**Proteome of the deep-sea cold-seep sulfate-reducing bacterium Oceanidesulfovibrio marinus CS1, pooled across growth conditions (1 to 259 of 2597)**

Oceanidesulfovibrio marinus CS1 is a strictly anaerobic sulfate-reducing bacterium isolated from cold-seep sediment in the South China Sea. It was grown on lactate-based sulfate-reducing medium, either unsupplemented or with added thiosulfate, sulfite or sulfide, and was also incubated for ten days in dialysis bags on the seafloor at a cold seep alongside laboratory controls. This list pools all of these cultures into a single overview of the proteins the strain contains.

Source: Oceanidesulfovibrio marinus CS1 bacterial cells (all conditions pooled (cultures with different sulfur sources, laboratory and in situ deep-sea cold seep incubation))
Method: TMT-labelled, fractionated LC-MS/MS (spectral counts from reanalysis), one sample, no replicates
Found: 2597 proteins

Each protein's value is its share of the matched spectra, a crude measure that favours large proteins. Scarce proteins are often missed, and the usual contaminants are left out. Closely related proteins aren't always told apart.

nifJ (Pyruvate:ferredoxin oxidoreductase): 0.94%; sat (sulfate adenylyltransferase): 0.91%; groL (Chaperonin GroEL): 0.8%; DQK91_00230 (Adenylyl-sulfate reductase subunit alpha): 0.68%; DQK91_07035 (Periplasmic): 0.67%; E8L03_11880 (2Fe-2S iron-sulfur cluster binding domain-containing protein): 0.64%; dsrB (Dissimilatory-type sulfite reductase subunit beta): 0.52%; DQK91_18590 (DUF4198 domain-containing protein): 0.47%; DQK91_12675 (OmpA-like domain-containing protein): 0.47%; DQK91_03950 (Glutamine synthetase): 0.43%; dsrA (Dissimilatory-type sulfite reductase subunit alpha): 0.42%; DQK91_21595 (Iron-containing alcohol dehydrogenase): 0.42%; proX (Glycine betaine/L-proline ABC transporter substrate-binding protein ProX): 0.4%; DQK91_20870 (inorganic diphosphatase): 0.37%; E8L03_05720 (Branched-chain amino acid ABC transporter substrate-binding protein): 0.34%; rpoB (DNA-directed RNA polymerase subunit beta): 0.34%.
DQK91_02585 (Tripartite tricarboxylate transporter substrate binding protein): 0.33%; DQK91_06945 (Phosphoenolpyruvate synthase): 0.33%; DQK91_04890 (Tungsten ABC transporter substrate-binding protein): 0.32%; E8L03_13895 (Malate dehydrogenase): 0.32%; DQK91_07030 (cytochrome-c3 hydrogenase): 0.3%; E8L03_04525 (pyruvate carboxylase): 0.3%; pnp (Polyribonucleotide nucleotidyltransferase): 0.28%; DQK91_19555 (ABC transporter substrate-binding protein): 0.27%; rpoC (DNA-directed RNA polymerase subunit beta'): 0.27%; DQK91_04950 (Branched-chain amino acid ABC transporter substrate-binding protein): 0.26%; DQK91_09065 ((Fe-S)-binding protein): 0.25%; E8L03_09640 (Hydrogenase iron-sulfur subunit): 0.25%; tusE (Sulfite reductase): 0.25%; tuf (Elongation factor Tu): 0.24%; E8L03_10970 (Phosphate acetyltransferase): 0.24%; DQK91_17565 (Amino acid ABC transporter substrate-binding protein): 0.23%.
eno (Enolase): 0.23%; ilvC (Ketol-acid reductoisomerase (NADP(+))): 0.23%; DQK91_03140 (Glycine betaine ABC transporter substrate-binding protein): 0.23%; ahcY (Adenosylhomocysteinase): 0.23%; DQK91_10490 (FAD-binding protein): 0.23%; tsf (Elongation factor Ts): 0.22%; DQK91_03295 (Small ribosomal subunit protein bS1): 0.21%; DQK91_16830 (Carbohydrate ABC transporter substrate-binding protein): 0.21%; E8L03_10985 (4Fe-4S dicluster domain-containing protein): 0.21%; DQK91_13565 (RNA-binding protein): 0.21%; atpG (ATP synthase gamma chain): 0.21%; E8L03_03750 (Pyridine nucleotide-disulfide oxidoreductase): 0.21%; E8L03_08910 (Acyl-CoA dehydrogenase): 0.2%; DQK91_17340 ((Fe-S)-binding protein): 0.2%; fusA (Elongation factor G): 0.2%; DQK91_17290 (Iron-sulfur cluster carrier protein): 0.2%.
E8L03_09480 (Peptidase M16): 0.19%; clpB (Chaperone protein ClpB): 0.19%; groES (Co-chaperonin GroES): 0.19%; hcp (Hydroxylamine reductase): 0.19%; DQK91_16965 (Alkyl hydroperoxide reductase C): 0.19%; DQK91_00960 (Outer membrane homotrimeric porin): 0.19%; tig (Trigger factor): 0.18%; DQK91_02565 (Adenylosuccinate lyase): 0.18%; rplA (Large ribosomal subunit protein uL1): 0.18%; DQK91_12575 (Amino acid ABC transporter substrate-binding protein): 0.18%; trxA (Thioredoxin): 0.18%; DQK91_13865 (FprA family A-type flavoprotein): 0.18%; DQK91_16975 (Bacterioferritin): 0.18%; E8L03_14765 (Periplasmic heavy metal sensor): 0.18%; adk (Adenylate kinase): 0.17%; DQK91_01385 (Pyridine nucleotide-disulfide oxidoreductase): 0.17%.
DQK91_07945 (Catalase): 0.17%; DQK91_00720 (Alpha-1,4 glucan phosphorylase): 0.17%; rpoA (DNA-directed RNA polymerase subunit alpha): 0.17%; DQK91_19230 (Amino acid ABC transporter substrate-binding protein): 0.17%; aprB (Adenylyl-sulfate reductase subunit beta): 0.17%; DQK91_00235 (CoB--CoM heterodisulfide reductase iron-sulfur subunit A family protein): 0.17%; DQK91_21620 (Malate dehydrogenase): 0.16%; E8L03_15220 (VCBS repeat-containing protein): 0.16%; metK (S-adenosylmethionine synthase): 0.16%; E8L03_10300 (Uncharacterized protein): 0.16%; valS (Valine--tRNA ligase): 0.16%; E8L03_12370 (Pyridine nucleotide-disulfide oxidoreductase): 0.16%; E8L03_06385 (Thiosulfate reductase): 0.16%; E8L03_07705 (Insulinase family protein): 0.16%; rny (Ribonuclease Y): 0.16%; rpsB (Small ribosomal subunit protein uS2): 0.15%.
DQK91_10495 (Glycolate oxidase iron-sulfur subunit): 0.15%; DQK91_03980 (Beta sliding clamp): 0.15%; DQK91_08940 (NADH-quinone oxidoreductase subunit D): 0.15%; DQK91_02530 (Tripartite tricarboxylate transporter substrate binding protein): 0.15%; DQK91_12870 (HEAT repeat domain-containing protein): 0.15%; dnaK (Chaperone protein DnaK): 0.15%; DQK91_13695 (ABC transporter substrate-binding protein): 0.15%; DQK91_14600 (Universal stress protein): 0.15%; DQK91_00465 (Aminotransferase): 0.15%; DQK91_03030 (Bacteriocin): 0.15%; infB (Translation initiation factor IF-2): 0.15%; clpA (ATP-dependent Clp protease ATP-binding subunit ClpA): 0.14%; guaB (Inosine-5'-monophosphate dehydrogenase): 0.14%; E8L03_19005 (ABC transporter substrate-binding protein): 0.14%; DQK91_00535 (Peroxiredoxin): 0.14%; DQK91_00070 (ABC transporter substrate-binding protein): 0.14%.
DQK91_04400 (Alcohol dehydrogenase): 0.14%; purL (Phosphoribosylformylglycinamidine synthase subunit PurL): 0.14%; lon (Lon protease): 0.14%; secA (Protein translocase subunit SecA): 0.14%; DQK91_13155 (Beta-phosphoglucomutase): 0.14%; DQK91_17010 (Rubrerythrin family protein): 0.13%; E8L03_18205 (fructose-bisphosphate aldolase): 0.13%; E8L03_10470 (HAMP domain-containing protein): 0.13%; alaS (Alanine--tRNA ligase): 0.13%; zwf (Glucose-6-phosphate 1-dehydrogenase): 0.13%; gap (Glyceraldehyde-3-phosphate dehydrogenase): 0.13%; E8L03_03960 (Alpha-2-macroglobulin family protein): 0.13%; purA (Adenylosuccinate synthetase): 0.13%; leuS (Leucine--tRNA ligase): 0.13%; E8L03_09855 (OmpH family outer membrane protein): 0.13%; DQK91_03330 (DNA polymerase I): 0.13%.
E8L03_08700 (Uncharacterized protein): 0.13%; DQK91_09075 (WD40 repeat domain-containing protein): 0.13%; iorA (Indolepyruvate oxidoreductase subunit IorA): 0.13%; DQK91_20115 (CoA protein activase): 0.13%; DQK91_07340 (Hydantoinase/oxoprolinase family protein): 0.13%; dapA (4-hydroxy-tetrahydrodipicolinate synthase): 0.13%; carB (Carbamoyl phosphate synthase large chain): 0.13%; DQK91_02455 (DNA-binding protein): 0.13%; E8L03_00330 (MerR family transcriptional regulator): 0.12%; DQK91_14340 (D-galactarate dehydratase): 0.12%; hisG (ATP phosphoribosyltransferase): 0.12%; E8L03_01880 (CoB--CoM heterodisulfide reductase iron-sulfur subunit A family protein): 0.12%; rplF (Large ribosomal subunit protein uL6): 0.12%; DQK91_02315 (Uncharacterized protein): 0.12%; DQK91_21720 (Disulfide reductase): 0.12%; DQK91_10335 (Flavodoxin): 0.12%.
nuoD (NADH-quinone oxidoreductase subunit D): 0.12%; DQK91_01655 (Helix-turn-helix transcriptional regulator): 0.12%; gyrB (DNA gyrase subunit B): 0.12%; ahbC (Pre-heme d1 synthase): 0.12%; pheT (Phenylalanine--tRNA ligase beta subunit): 0.12%; DQK91_00870 (Uncharacterized protein): 0.12%; E8L03_15205 (ABC transporter substrate-binding protein): 0.12%; DQK91_05055 (2-amino-3,7-dideoxy-D-threo-hept-6-ulosonate synthase): 0.12%; E8L03_02535 (Phenylacetate-coenzyme A ligase): 0.12%; DQK91_01380 (glutamate synthase (NADPH)): 0.11%; gyrA (DNA gyrase subunit A): 0.11%; ftsH (ATP-dependent zinc metalloprotease FtsH): 0.11%; thiC (Phosphomethylpyrimidine synthase): 0.11%; E8L03_09675 (Aconitate hydratase A): 0.11%; E8L03_17095 (HAMP domain-containing protein): 0.11%; DQK91_00750 (Glycine betaine/L-proline ABC transporter ATP-binding protein): 0.11%.
DQK91_00200 (Periplasmic chaperone PpiD): 0.11%; rplE (Large ribosomal subunit protein uL5): 0.11%; ribBA (Riboflavin biosynthesis protein RibBA): 0.11%; DQK91_10110 (Phenylacetate--CoA ligase): 0.11%; asd (Aspartate-semialdehyde dehydrogenase): 0.11%; E8L03_05555 (Radical SAM protein): 0.11%; E8L03_05850 (Chemotaxis protein CheA): 0.11%; acs (Acetyl-coenzyme A synthetase): 0.11%; DQK91_07110 (C4-type zinc ribbon domain-containing protein): 0.11%; pepA (Probable cytosol aminopeptidase): 0.11%; E8L03_07205 (Arylsulfatase): 0.11%; E8L03_15725 (DUF6844 domain-containing protein): 0.11%; tkt (Transketolase): 0.11%; cysS (Cysteine--tRNA ligase): 0.11%; DQK91_06730 (UDP-glucose 6-dehydrogenase): 0.11%; E8L03_19785 (HAMP domain-containing protein): 0.11%.
DQK91_09390 (Carbohydrate kinase family protein): 0.1%; pgi (Glucose-6-phosphate isomerase): 0.1%; E8L03_15740 (histidine kinase): 0.1%; proS (Proline--tRNA ligase): 0.1%; E8L03_20690 (Transketolase): 0.1%; E8L03_07225 (DUF1214 domain-containing protein): 0.1%; mreB (Cell shape-determining protein MreB): 0.1%; leuB (3-isopropylmalate dehydrogenase): 0.1%; htpG (Chaperone protein HtpG): 0.1%; E8L03_10840 (M18 family aminopeptidase): 0.1%; DQK91_19500 (Fumarate hydratase): 0.1%; E8L03_02000 (2-oxoacid:ferredoxin oxidoreductase subunit beta): 0.1%; recA (Protein RecA): 0.1%; DQK91_12665 (Alkyl hydroperoxide reductase C): 0.1%; ileS (Isoleucine--tRNA ligase): 0.098%; E8L03_20395 (4Fe-4S dicluster domain-containing protein): 0.098%.
DQK91_05025 (Anthranilate synthase component I family protein): 0.098%; DQK91_16395 (Multidrug transporter): 0.098%; ilvB (Acetolactate synthase): 0.098%; E8L03_07280 (Cystathionine gamma-synthase family protein): 0.096%; E8L03_15715 (Tetratricopeptide repeat-containing protein): 0.096%; DQK91_12980 (ATP-dependent 6-phosphofructokinase): 0.096%; hslU (ATP-dependent protease ATPase subunit HslU): 0.096%; E8L03_20185 (Polysaccharide biosynthesis tyrosine autokinase): 0.096%; E8L03_18510 (PAS domain-containing protein): 0.096%; E8L03_16170 (HAMP domain-containing protein): 0.094%; DQK91_03875 (histidine kinase): 0.094%; E8L03_12725 (NAD-dependent succinate-semialdehyde dehydrogenase): 0.094%; DQK91_01575 (BMP family ABC transporter substrate-binding protein): 0.094%; rpsD (Small ribosomal subunit protein uS4): 0.094%; E8L03_10390 (L,D-transpeptidase catalytic domain): 0.094%; DQK91_16410 (Nitroreductase domain-containing protein): 0.094%.
DQK91_08175 (MBL fold metallo-hydrolase): 0.094%; glyS (Glycine--tRNA ligase beta subunit): 0.094%; DQK91_11640 (Probable periplasmic serine endoprotease DegP-like): 0.092%; DQK91_21000 (Dystroglycan-type cadherin-like domain-containing protein): 0.092%; DQK91_03255 (Adenylosuccinate lyase): 0.092%; DQK91_15525 (ABC transporter substrate-binding protein): 0.092%; DQK91_15335 (Formate dehydrogenase): 0.092%; E8L03_10170 (isocitrate dehydrogenase (NADP(+))): 0.092%; DQK91_09155 (BMP family ABC transporter substrate-binding protein): 0.092%; DQK91_13335 (ATP-dependent helicase): 0.092%; E8L03_19130 (AsmA family protein): 0.09%; typA (Large ribosomal subunit assembly factor BipA): 0.09%; thrS (Threonine--tRNA ligase): 0.09%; DQK91_11755 (SufD family Fe-S cluster assembly protein): 0.09%; A0A6P1ZGA3 (Sugar ABC transporter substrate-binding protein): 0.09%; E8L03_08725 (histidine kinase): 0.09%.
DQK91_12845 (Methyl-accepting chemotaxis protein): 0.09%; E8L03_07610 (Copper-translocating P-type ATPase): 0.09%; trpS (Tryptophan--tRNA ligase): 0.09%; E8L03_10725 (HAMP domain-containing protein): 0.088%; nusA (Transcription termination/antitermination protein NusA): 0.088%; hemL (Glutamate-1-semialdehyde 2,1-aminomutase): 0.088%; uvrA (UvrABC system protein A): 0.088%; E8L03_19270 (FAD-binding oxidoreductase): 0.088%; DQK91_16370 (CoB--CoM heterodisulfide reductase iron-sulfur subunit A family protein): 0.088%; cas7e (Type I-E CRISPR-associated protein Cas7/Cse4/CasC): 0.088%; clpX (ATP-dependent Clp protease ATP-binding subunit ClpX): 0.088%; DQK91_11760 (ABC transporter ATP-binding protein): 0.086%; DQK91_05050 (2-amino-3,7-dideoxy-D-threo-hept-6-ulosonate synthase): 0.086%; atpH (ATP synthase subunit delta): 0.086%; E8L03_03655 (MBL fold metallo-hydrolase): 0.086%; galU (UTP--glucose-1-phosphate uridylyltransferase): 0.086%.
DQK91_00990 (Electron transfer flavoprotein subunit beta): 0.086%; E8L03_17825 (Tetratricopeptide repeat-containing protein): 0.086%; DQK91_21465 (Ferritin): 0.086%; E8L03_18995 (Methyl-accepting chemotaxis protein): 0.084%; DQK91_10005 (CBS domain-containing protein): 0.084%; E8L03_08905 (Electron transfer flavoprotein-ubiquinone oxidoreductase): 0.084%; DQK91_13895 (Nucleotide sugar dehydrogenase): 0.084%; ndk (Nucleoside diphosphate kinase): 0.084%; gpsA (Glycerol-3-phosphate dehydrogenase): 0.081%; E8L03_04905 (Lactate utilization protein): 0.081%; DQK91_09365 (Tetratricopeptide repeat protein): 0.081%; metE (5-methyltetrahydropteroyltriglutamate--homocysteine methyltransferase): 0.081%; purD (Phosphoribosylamine--glycine ligase): 0.081%; aspS (Aspartate--tRNA(Asp/Asn) ligase): 0.081%; treY (Malto-oligosyltrehalose synthase): 0.081%; DQK91_14105 (Rhodanese-like domain-containing protein): 0.081%.
secD (Protein translocase subunit SecD): 0.081%; DQK91_06760 (Aspartokinase): 0.081%; lysS (Lysine--tRNA ligase): 0.081%; DQK91_16970 (MBL fold metallo-hydrolase): 0.079%; glmM (Phosphoglucosamine mutase): 0.079%; DQK91_11215 (GAF domain-containing protein): 0.079%; leuA (2-isopropylmalate synthase): 0.079%; aldA (Aldehyde dehydrogenase): 0.079%; aroA (3-phosphoshikimate 1-carboxyvinyltransferase): 0.079%; E8L03_11100 (Dehydrogenase): 0.079%; E8L03_00325 (Uncharacterized protein): 0.079%; gatB (Aspartyl/glutamyl-tRNA(Asn/Gln) amidotransferase subunit B): 0.079%; E8L03_08255 (Molybdopterin oxidoreductase): 0.079%; E8L03_07105 (NAD-dependent succinate-semialdehyde dehydrogenase): 0.079%; DQK91_18360 (Peptidyl-prolyl cis-trans isomerase): 0.077%; glmS (Glutamine--fructose-6-phosphate aminotransferase [isomerizing]): 0.077%.
rho (Transcription termination factor Rho): 0.077%; DQK91_12780 (PAS domain-containing protein): 0.077%; DQK91_20255 (OmpH family outer membrane protein): 0.077%.

The most abundant proteins include the core dissimilatory sulfate reduction pathway: sulfate adenylyltransferase (Sat), the alpha subunit of adenylyl-sulfate reductase, and both subunits of dissimilatory sulfite reductase (DsrA, DsrB). Pyruvate:ferredoxin oxidoreductase tops the list, consistent with lactate being oxidized through pyruvate to acetyl-CoA, and periplasmic hydrogenase subunits, chaperonins and many ABC transporter substrate-binding proteins rank highly as well. The values are each protein's share of the spectral counts, not absolute amounts. The cultures differed in sulfur source and setting, and the sulfate reduction enzymes are known to vary between these conditions, so the ranking is an average over them.